# DG 16:1_22:4

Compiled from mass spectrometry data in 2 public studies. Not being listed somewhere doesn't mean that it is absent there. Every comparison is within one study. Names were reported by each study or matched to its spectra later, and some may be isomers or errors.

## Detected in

• liver (Mus musculus)  1 study
• liver tumor (Mus musculus)  1 study

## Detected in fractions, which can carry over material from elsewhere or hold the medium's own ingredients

• SH-SY5Y cells, endolysosomes (Homo sapiens)  1 study